== Sphingolipids in fasted Beagle dog plasma (baseline, tetracosactide study) ==

Jugular venous plasma was collected from fasted adult Beagle dogs before a 25-week infusion of the synthetic ACTH tetracosactide. A targeted MRM panel measured sphingomyelins, ceramides, glucosyl-, hexosyl- and lactosylceramides and GM3 gangliosides.

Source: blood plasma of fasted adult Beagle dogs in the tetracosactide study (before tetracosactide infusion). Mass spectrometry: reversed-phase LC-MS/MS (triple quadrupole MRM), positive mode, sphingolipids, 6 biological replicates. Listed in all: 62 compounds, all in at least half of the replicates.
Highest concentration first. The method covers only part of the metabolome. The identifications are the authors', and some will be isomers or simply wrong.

SM 34:1; SM 42:2; SM 36:1; SM 36:2; SM 42:3; SM 40:1; SM 41:1; SM 34:2; SM 42:1; SM 38:1; SM 40:2; SM 41:2; LacCer 18:1;O2/16:0; SM 34:0.
GM3 18:1;O2/16:0; SM 39:1; SM 32:1; SM 38:2; GM3 18:1;O2/18:0; SM 43:2; SM 43:1;O2; Cer 18:1;O2/24:0; Cer 18:1;O2/24:1; Cer 18:1;O2/23:0; LacCer 18:1;O2/18:0; Cer 18:1;O2/22:0; GM3 18:1;O2/24:1; LacCer 18:1;O2/20:0.
GM3 18:2;O2/18:0; Cer 18:1;O2/18:0; Cer 18:1;O2/16:0; SM 32:2; LacCer 18:1;O2/24:1; LacCer 18:1;O2/22:0; GM3 18:1;O2/22:0; GM3 18:1;O2/24:0; LacCer 18:1;O2/23:0; LacCer 18:1;O2/24:0; SM 44:1;O2; GM3 18:2;O2/16:0; HexCer 18:1;O2/16:0; Cer 18:1;O2/20:0.
Cer 18:2;O2/23:0; Cer 18:2;O2/24:0; Cer 18:2;O2/24:1; Cer 18:1;O2/25:0; LacCer 18:2;O2/16:0; Cer 18:2;O2/22:0; GlcCer 18:1;O2/24:0; GM3 18:2;O2/24:1; GlcCer 18:1;O2/24:1; GlcCer 18:1;O2/23:0; LacCer 18:2;O2/24:1; GlcCer 18:1;O2/22:0; Cer 18:2;O2/16:0; GlcCer 18:1;O2/20:0.
Cer 18:1;O2/25:1; Cer 16:1;O2/24:0; GlcCer 18:1;O2/18:0; GlcCer 18:1;O2/16:1; GlcCer 18:2;O2/24:0; GlcCer 18:1;O2/25:0.

SM 34:1 accounts for the bulk of the measured sphingolipid, with SM 42:2, SM 36:1 and SM 36:2 next. Very-long-chain ceramides (C22 to C24) exceed the C16 and C18 ceramides. Palmitoyl lactosylceramide and GM3 are the leading glycosphingolipids.